== Rattus norvegicus Aldo-keto reductase family 1 member C18 (Akr1c18) [P51652] ==

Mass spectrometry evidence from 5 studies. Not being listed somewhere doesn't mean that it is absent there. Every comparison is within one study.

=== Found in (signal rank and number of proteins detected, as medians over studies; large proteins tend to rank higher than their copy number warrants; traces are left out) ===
- kidney | rank 2000 of 5100 (5 studies, 470 to 4100)

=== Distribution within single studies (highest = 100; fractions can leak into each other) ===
- kidney 100, liver 57

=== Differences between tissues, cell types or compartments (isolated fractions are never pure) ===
- kidney vs lung [Rattus norvegicus]: quantified only in kidney (n=8, technical repeats)
- liver vs brain [Rattus norvegicus]: quantified only in liver (n=8, technical repeats)
- lung vs kidney [Rattus norvegicus]: quantified only in kidney (n=4)